**nas2, Probable 26S proteasome regulatory subunit p27, Schizosaccharomyces pombe [O94393]**

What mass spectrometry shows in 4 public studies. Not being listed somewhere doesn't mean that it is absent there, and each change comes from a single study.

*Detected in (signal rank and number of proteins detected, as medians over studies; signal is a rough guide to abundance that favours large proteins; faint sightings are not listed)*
cultured cells	rank 1300 of 3000 (2 studies, 1300 to 1400)

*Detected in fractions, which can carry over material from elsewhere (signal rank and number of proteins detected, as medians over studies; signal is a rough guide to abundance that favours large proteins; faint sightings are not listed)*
cultured cells, culture medium	rank 780 of 2800 (1 study)

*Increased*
phosphate-free medium for 4 h vs before starvation [Schizosaccharomyces pombe whole-cell lysates]: 1.5-fold
phosphate-free medium for 8 h vs before starvation [Schizosaccharomyces pombe whole-cell lysates]: 1.7-fold
phosphate-free medium for 12 h vs before starvation [Schizosaccharomyces pombe whole-cell lysates]: 1.8-fold
phosphate-free medium for 24 h vs before starvation [Schizosaccharomyces pombe whole-cell lysates]: 1.7-fold